# Saccharomyces cerevisiae EMC10 Endoplasmic reticulum membrane protein complex subunit 10

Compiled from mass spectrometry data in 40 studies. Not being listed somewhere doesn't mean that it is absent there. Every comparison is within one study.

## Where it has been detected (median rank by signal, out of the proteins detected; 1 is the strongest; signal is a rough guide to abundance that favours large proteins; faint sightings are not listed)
cultured cells | no. 1800 of 3500 (30 studies, middle half 1600 to 2200)
colonies | no. 1600 of 2500 (1 study)

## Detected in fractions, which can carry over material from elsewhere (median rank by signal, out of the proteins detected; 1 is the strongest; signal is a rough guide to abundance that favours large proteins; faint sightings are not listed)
cultured cells, ER membranes, Rtn1 immunoisolation | no. 250 of 1600 (1 study)
cultured cells, vacuolar membrane | no. 430 of 2600 (1 study)
cultured cells, vacuoles | no. 560 of 2100 (1 study)
cultured cells, carbonate-washed membranes | no. 840 of 2900 (1 study)
cultured cells, nucleus | no. 960 of 3300 (1 study)
cultured cells, 6,000 g pellet | no. 1100 of 4000 (1 study)

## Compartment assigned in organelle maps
endoplasmic reticulum | yeast cells

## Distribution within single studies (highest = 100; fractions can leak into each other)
fractions of cultured cells: ER membranes, Rtn1 immunoisolation 100, carbonate-washed membranes 19, crude membranes 7, whole 3
fractions of cultured cells: 6,000 g pellet 100, 3,000 g pellet 76, 1,000 g pellet 68, 12,000 g pellet 48, down to 24,000 g pellet 15

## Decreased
nitrogen limitation (C/N 50) vs carbon limitation, in Saccharomyces cerevisiae chemostat cultures at dilution rate 0.2 per hour: 1.7× (n=2)
Zeocin vs untreated, in wild-type cells, in chromatin fraction of alpha-factor G1-arrested Saccharomyces cerevisiae cells: 1.9× (n=3)

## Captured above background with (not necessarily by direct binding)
ALFA-tagged Lcb1 pull-down vs untagged control pull-down, in anti-ALFA pull-downs from Saccharomyces cerevisiae cells: 5.6× (n=3)
ALFA-tagged Lcb1 lacking transmembrane helix 1 pull-down vs untagged control pull-down, in anti-ALFA pull-downs from Saccharomyces cerevisiae cells: 2.6× (n=3)

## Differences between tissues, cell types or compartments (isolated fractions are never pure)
Elo3-isolated ER membranes vs whole cell lysate, in Saccharomyces cerevisiae cells expressing Elo3 bait grown in SCD complete medium: 23× higher (n=3)
Rtn1-isolated ER membranes vs whole cell lysate, in Saccharomyces cerevisiae cells expressing Rtn1 bait grown in SCD complete medium: 21× higher (n=3)